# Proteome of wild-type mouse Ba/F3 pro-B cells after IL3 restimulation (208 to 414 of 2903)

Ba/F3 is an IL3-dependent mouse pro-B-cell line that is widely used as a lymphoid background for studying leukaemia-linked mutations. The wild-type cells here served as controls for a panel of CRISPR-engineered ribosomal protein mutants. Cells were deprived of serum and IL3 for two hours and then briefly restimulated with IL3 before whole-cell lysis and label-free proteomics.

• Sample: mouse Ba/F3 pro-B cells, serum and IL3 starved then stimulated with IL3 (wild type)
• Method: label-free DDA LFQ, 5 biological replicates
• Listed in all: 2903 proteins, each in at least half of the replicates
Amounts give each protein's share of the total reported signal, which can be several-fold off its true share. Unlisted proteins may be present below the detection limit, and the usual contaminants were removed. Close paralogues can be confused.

| rank | gene | description | share (%) |
| --- | --- | --- | --- |
| 208 | Tardbp | TAR DNA-binding protein 43 | 0.1 |
| 209 | Syncrip | Heterogeneous nuclear ribonucleoprotein Q | 0.1 |
| 210 | Psmd1 | 26S proteasome non-ATPase regulatory subunit 1 | 0.1 |
| 211 | Ywhah | 14-3-3 protein eta | 0.1 |
| 212 | Aldh18a1 | Delta-1-pyrroline-5-carboxylate synthase | 0.1 |
| 213 | Hnrnpd | Heterogeneous nuclear ribonucleoprotein D0 | 0.1 |
| 214 | Eif3b | Eukaryotic translation initiation factor 3 subunit B | 0.1 |
| 215 | Psma7 | Proteasome subunit alpha type-7 | 0.1 |
| 216 | H1-5 | Histone H1.5 | 0.098 |
| 217 | Dars1 | Aspartate--tRNA ligase, cytoplasmic | 0.098 |
| 218 | Mcm5 | DNA replication licensing factor MCM5 | 0.097 |
| 219 | Pdia6 | Protein disulfide-isomerase A6 | 0.097 |
| 220 | Psmd2 | 26S proteasome non-ATPase regulatory subunit 2 | 0.097 |
| 221 | H1-4 | Histone H1.4 | 0.095 |
| 222 | Ywhab | 14-3-3 protein beta/alpha | 0.095 |
| 223 | Rpl13 | Large ribosomal subunit protein eL13 | 0.095 |
| 224 | Iars1 | Isoleucine--tRNA ligase, cytoplasmic | 0.094 |
| 225 | Sdha | Succinate dehydrogenase [ubiquinone] flavoprotein subunit, mitochondrial | 0.094 |
| 226 | Gars1 | Glycine--tRNA ligase | 0.094 |
| 227 | Wdr1 | WD repeat-containing protein 1 | 0.094 |
| 228 | Txn | Thioredoxin | 0.094 |
| 229 | Anxa2 | Annexin A2 | 0.094 |
| 230 | Rbbp7 | Histone-binding protein RBBP7 | 0.094 |
| 231 | Arf1 | ADP-ribosylation factor 1 | 0.094 |
| 232 | Lrpprc | Leucine-rich PPR motif-containing protein, mitochondrial | 0.094 |
| 233 | Rps6 | Small ribosomal subunit protein eS6 | 0.093 |
| 234 | Ppp1ca | Serine/threonine-protein phosphatase PP1-alpha catalytic subunit | 0.093 |
| 235 | Myl6 | Myosin light polypeptide 6 | 0.092 |
| 236 | Rpn2 | Dolichyl-diphosphooligosaccharide--protein glycosyltransferase subunit 2 | 0.092 |
| 237 | Rpl27 | Large ribosomal subunit protein eL27 | 0.091 |
| 238 | Fbl | rRNA 2'-O-methyltransferase fibrillarin | 0.091 |
| 239 | Matr3 | Matrin-3 | 0.091 |
| 240 | Npm3 | Nucleoplasmin-3 | 0.091 |
| 241 | Eif1 | Eukaryotic translation initiation factor 1 | 0.09 |
| 242 | Hspe1 | 10 kDa heat shock protein, mitochondrial | 0.09 |
| 243 | Canx | Calnexin | 0.09 |
| 244 | Xpo1 | Exportin-1 | 0.09 |
| 245 | Actn4 | Alpha-actinin-4 | 0.09 |
| 246 | Hadha | Trifunctional enzyme subunit alpha, mitochondrial | 0.09 |
| 247 | Pgd | 6-phosphogluconate dehydrogenase, decarboxylating | 0.09 |
| 248 | Anp32a | Acidic leucine-rich nuclear phosphoprotein 32 family member A | 0.089 |
| 249 | Eif2s3x/Eif2s3y | Eukaryotic translation initiation factor 2 subunit 3, X-linked | 0.089 |
| 250 | Ruvbl1 | RuvB-like 1 | 0.088 |
| 251 | Rps15a | Small ribosomal subunit protein uS8 | 0.088 |
| 252 | Eftud2 | 116 kDa U5 small nuclear ribonucleoprotein component | 0.088 |
| 253 | Srm | Spermidine synthase | 0.088 |
| 254 | Ide | Insulin-degrading enzyme | 0.087 |
| 255 | Ruvbl2 | RuvB-like 2 | 0.086 |
| 256 | Hdlbp | Vigilin | 0.086 |
| 257 | Pgls | 6-phosphogluconolactonase | 0.086 |
| 258 | Uba2 | SUMO-activating enzyme subunit 2 | 0.086 |
| 259 | Lta4h | Leukotriene A-4 hydrolase | 0.085 |
| 260 | Eif4g1 | Eukaryotic translation initiation factor 4 gamma 1 | 0.085 |
| 261 | Lars1 | Leucine--tRNA ligase, cytoplasmic | 0.085 |
| 262 | Supt16h | FACT complex subunit SPT16 | 0.085 |
| 263 | Caprin1 | Caprin-1 | 0.085 |
| 264 | Rpl15 | Large ribosomal subunit protein eL15 | 0.084 |
| 265 | Sf3b1 | Splicing factor 3B subunit 1 | 0.084 |
| 266 | C1qbp | Complement component 1 Q subcomponent-binding protein, mitochondrial | 0.083 |
| 267 | H2az2/H2az1 | Histone H2A.V | 0.083 |
| 268 | Rangap1 | Ran GTPase-activating protein 1 | 0.083 |
| 269 | Tpm3-rs7 | Tropomyosin 3, related sequence 7 | 0.083 |
| 270 | Nono | Non-POU domain-containing octamer-binding protein | 0.083 |
| 271 | Prep | Prolyl endopeptidase | 0.082 |
| 272 | Ptges3 | Prostaglandin E synthase 3 | 0.082 |
| 273 | Nsf | Vesicle-fusing ATPase | 0.082 |
| 274 | Rps17 | Small ribosomal subunit protein eS17 | 0.082 |
| 275 | Kars1 | Lysine--tRNA ligase | 0.081 |
| 276 | Mcm4 | DNA replication licensing factor MCM4 | 0.081 |
| 277 | Rsl1d1 | Ribosomal L1 domain-containing protein 1 | 0.081 |
| 278 | Iqgap1 | Ras GTPase-activating-like protein IQGAP1 | 0.081 |
| 279 | Eif2s1 | Eukaryotic translation initiation factor 2 subunit 1 | 0.08 |
| 280 | Ssb | Lupus La protein homolog | 0.08 |
| 281 | Rpl13a | Large ribosomal subunit protein uL13 | 0.08 |
| 282 | Rps24 | Small ribosomal subunit protein eS24 | 0.08 |
| 283 | Strap | Serine-threonine kinase receptor-associated protein | 0.08 |
| 284 | Hsph1 | Heat shock protein 105 kDa | 0.08 |
| 285 | Rpl27a | Large ribosomal subunit protein uL15 | 0.079 |
| 286 | Gcn1 | Stalled ribosome sensor GCN1 | 0.079 |
| 287 | Abce1 | ATP-binding cassette sub-family E member 1 | 0.079 |
| 288 | Mcm2 | DNA replication licensing factor MCM2 | 0.079 |
| 289 | Ywhaq | 14-3-3 protein theta | 0.079 |
| 290 | Got1 | Aspartate aminotransferase, cytoplasmic | 0.078 |
| 291 | Atp1a1 | Sodium/potassium-transporting ATPase subunit alpha-1 | 0.078 |
| 292 | G3bp1 | Ras GTPase-activating protein-binding protein 1 | 0.078 |
| 293 | Rps5 | Small ribosomal subunit protein uS7 | 0.078 |
| 294 | Rpl23a | Large ribosomal subunit protein uL23 | 0.077 |
| 295 | Rpl24 | Large ribosomal subunit protein eL24 | 0.077 |
| 296 | Adh5 | Alcohol dehydrogenase class-3 | 0.076 |
| 297 | Rpl14 | Large ribosomal subunit protein eL14 | 0.076 |
| 298 | Eif3e | Eukaryotic translation initiation factor 3 subunit E | 0.076 |
| 299 | Rars1 | Arginine--tRNA ligase, cytoplasmic | 0.076 |
| 300 | Rbm3 | RNA-binding protein 3 | 0.076 |
| 301 | Park7 | Parkinson disease protein 7 homolog | 0.076 |
| 302 | Eif3c | Eukaryotic translation initiation factor 3 subunit C | 0.076 |
| 303 | Arpc2 | Actin-related protein 2/3 complex subunit 2 | 0.076 |
| 304 | Acly | ATP-citrate synthase | 0.075 |
| 305 | Umps | Uridine 5'-monophosphate synthase | 0.075 |
| 306 | Psma4 | Proteasome subunit alpha type-4 | 0.075 |
| 307 | Gspt1/Gspt2 | Eukaryotic peptide chain release factor GTP-binding subunit ERF3A | 0.075 |
| 308 | Vdac2 | Non-selective voltage-gated ion channel VDAC2 | 0.075 |
| 309 | Rpl10a | Large ribosomal subunit protein uL1 | 0.075 |
| 310 | Tpt1 | Translationally-controlled tumor protein | 0.074 |
| 311 | Nars1 | Asparagine--tRNA ligase, cytoplasmic | 0.074 |
| 312 | Clic1 | Chloride intracellular channel protein 1 | 0.074 |
| 313 | H3c1 | Histone H3.1 | 0.074 |
| 314 | Ppa1 | Inorganic pyrophosphatase | 0.074 |
| 315 | Anp32b | Acidic leucine-rich nuclear phosphoprotein 32 family member B | 0.073 |
| 316 | Slc3a2 | Amino acid transporter heavy chain SLC3A2 | 0.073 |
| 317 | Gstp1/Gstp2 | Glutathione S-transferase P 1 | 0.073 |
| 318 | Psma5 | Proteasome subunit alpha type-5 | 0.073 |
| 319 | Fh | Fumarate hydratase, mitochondrial | 0.072 |
| 320 | Fus | RNA-binding protein FUS | 0.072 |
| 321 | Nop56 | Nucleolar protein 56 | 0.072 |
| 322 | Rpl22 | Large ribosomal subunit protein eL22 | 0.072 |
| 323 | Etf1 | Eukaryotic peptide chain release factor subunit 1 | 0.072 |
| 324 | Rps15 | Small ribosomal subunit protein uS19 | 0.072 |
| 325 | Snu13 | NHP2-like protein 1 | 0.072 |
| 326 | Capzb | F-actin-capping protein subunit beta | 0.071 |
| 327 | Pfkp | ATP-dependent 6-phosphofructokinase, platelet type | 0.071 |
| 328 | Eif3d | Eukaryotic translation initiation factor 3 subunit D | 0.07 |
| 329 | Gmps | GMP synthase [glutamine-hydrolyzing] | 0.07 |
| 330 | Asns | Asparagine synthetase [glutamine-hydrolyzing] | 0.07 |
| 331 | Rpl31 | Large ribosomal subunit protein eL31 | 0.07 |
| 332 | Anp32e | Acidic leucine-rich nuclear phosphoprotein 32 family member E | 0.07 |
| 333 | Tmpo | Lamina-associated polypeptide 2, isoforms alpha/zeta | 0.07 |
| 334 | Eif3i | Eukaryotic translation initiation factor 3 subunit I | 0.069 |
| 335 | Hnrnpr | Heterogeneous nuclear ribonucleoprotein Q | 0.069 |
| 336 | Septin7 | Septin-7 | 0.069 |
| 337 | Tnpo1 | Transportin-1 | 0.068 |
| 338 | Csde1 | Cold shock domain-containing protein E1 | 0.068 |
| 339 | Rpl21 | Large ribosomal subunit protein eL21 | 0.068 |
| 340 | Ssrp1 | FACT complex subunit SSRP1 | 0.068 |
| 341 | Rps20 | Small ribosomal subunit protein uS10 | 0.067 |
| 342 | Khsrp | Far upstream element-binding protein 2 | 0.067 |
| 343 | Nsun2 | RNA cytosine C(5)-methyltransferase NSUN2 | 0.067 |
| 344 | Prps1 | Ribose-phosphate pyrophosphokinase 1 | 0.067 |
| 345 | Nasp | Nuclear autoantigenic sperm protein | 0.067 |
| 346 | Glo1 | Lactoylglutathione lyase | 0.067 |
| 347 | Ddx1 | ATP-dependent RNA helicase DDX1 | 0.066 |
| 348 | Slc25a3 | Solute carrier family 25 member 3 | 0.066 |
| 349 | Psmd13 | 26S proteasome non-ATPase regulatory subunit 13 | 0.066 |
| 350 | Banf1 | Barrier-to-autointegration factor | 0.066 |
| 351 | Eif4a3 | Eukaryotic initiation factor 4A-III | 0.066 |
| 352 | Eif3l | Eukaryotic translation initiation factor 3 subunit L | 0.066 |
| 353 | Rpl18a | Large ribosomal subunit protein eL20 | 0.065 |
| 354 | Macroh2a1 | Core histone macro-H2A.1 | 0.065 |
| 355 | Psma1 | Proteasome subunit alpha type-1 | 0.065 |
| 356 | Ap1b1 | AP-1 complex subunit beta-1 | 0.065 |
| 357 | Eif4h | Eukaryotic translation initiation factor 4H | 0.064 |
| 358 | Rps28 | Small ribosomal subunit protein eS28 | 0.064 |
| 359 | Prmt1 | Protein arginine N-methyltransferase 1 | 0.064 |
| 360 | Fermt3 | Fermitin family homolog 3 | 0.064 |
| 361 | U2af2 | Splicing factor U2AF 65 kDa subunit | 0.064 |
| 362 | Dnaja2 | DnaJ homolog subfamily A member 2 | 0.064 |
| 363 | Chd4 | Chromodomain-helicase-DNA-binding protein 4 | 0.064 |
| 364 | Metap2 | Methionine aminopeptidase 2 | 0.063 |
| 365 | Nudc | Nuclear migration protein nudC | 0.063 |
| 366 | Capza2 | F-actin-capping protein subunit alpha-2 | 0.063 |
| 367 | Tfrc | Transferrin receptor protein 1 | 0.063 |
| 368 | Hyou1 | Hypoxia up-regulated protein 1 | 0.063 |
| 369 | Oat | Ornithine aminotransferase, mitochondrial | 0.063 |
| 370 | Sars1 | Serine--tRNA ligase, cytoplasmic | 0.062 |
| 371 | Rps21 | Small ribosomal subunit protein eS21 | 0.062 |
| 372 | Cdc42 | Cell division control protein 42 homolog | 0.062 |
| 373 | Srsf1 | Serine/arginine-rich splicing factor 1 | 0.062 |
| 374 | Dnmt1 | DNA (cytosine-5)-methyltransferase 1 | 0.062 |
| 375 | Tars1 | Threonine--tRNA ligase 1, cytoplasmic | 0.062 |
| 376 | Akr1b1 | Aldo-keto reductase family 1 member B1 | 0.061 |
| 377 | Psma6 | Proteasome subunit alpha type-6 | 0.061 |
| 378 | Rps26 | Small ribosomal subunit protein eS26 | 0.061 |
| 379 | Capza1 | F-actin-capping protein subunit alpha-1 | 0.061 |
| 380 | Sae1 | SUMO-activating enzyme subunit 1 | 0.061 |
| 381 | Alyref | THO complex subunit 4 | 0.061 |
| 382 | Txnl1 | Thioredoxin-like protein 1 | 0.061 |
| 383 | Eif3m | Eukaryotic translation initiation factor 3 subunit M | 0.06 |
| 384 | Rbbp4 | Histone-binding protein RBBP4 | 0.06 |
| 385 | Etfa | Electron transfer flavoprotein subunit alpha, mitochondrial | 0.06 |
| 386 | Elavl1 | ELAV-like protein 1 | 0.06 |
| 387 | Septin2 | Septin-2 | 0.06 |
| 388 | Rhoa/Rhoc | Transforming protein RhoA | 0.06 |
| 389 | Nedd4 | E3 ubiquitin-protein ligase NEDD4 | 0.059 |
| 390 | Sf3b2 | Splicing factor 3B subunit 2 | 0.059 |
| 391 | Ola1 | Obg-like ATPase 1 | 0.058 |
| 392 | Atp5po | ATP synthase peripheral stalk subunit OSCP, mitochondrial | 0.058 |
| 393 | Actr2 | Actin-related protein 2 | 0.058 |
| 394 | Trap1 | Heat shock protein 75 kDa, mitochondrial | 0.057 |
| 395 | Esyt1 | Extended synaptotagmin-1 | 0.057 |
| 396 | Oxct1 | Succinyl-CoA:3-ketoacid coenzyme A transferase 1, mitochondrial | 0.057 |
| 397 | Gm49804 | Small ribosomal subunit protein eS10 | 0.057 |
| 398 | Diaph1 | Protein diaphanous homolog 1 | 0.057 |
| 399 | Pdcd11 | Protein RRP5 homolog | 0.057 |
| 400 | Septin9 | Septin-9 | 0.056 |
| 401 | Dhx15 | ATP-dependent RNA helicase DHX15 | 0.056 |
| 402 | St13 | Hsc70-interacting protein | 0.056 |
| 403 | Upf1 | Regulator of nonsense transcripts 1 | 0.056 |
| 404 | Cbx3 | Chromobox protein homolog 3 | 0.056 |
| 405 | Tuba4a | Tubulin alpha-4A chain | 0.056 |
| 406 | Arpc1b | Actin-related protein 2/3 complex subunit 1B | 0.056 |
| 407 | Psma2 | Proteasome subunit alpha type-2 | 0.056 |
| 408 | Ppib | Peptidyl-prolyl cis-trans isomerase B | 0.055 |
| 409 | Mat2a | S-adenosylmethionine synthase isoform type-2 | 0.055 |
| 410 | Sf3a1 | Splicing factor 3A subunit 1 | 0.055 |
| 411 | Copg1 | Coatomer subunit gamma-1 | 0.055 |
| 412 | Wars1 | Tryptophan--tRNA ligase, cytoplasmic | 0.055 |
| 413 | Mdh1 | Malate dehydrogenase, cytoplasmic | 0.055 |
| 414 | Pdcd6ip | Programmed cell death 6-interacting protein | 0.055 |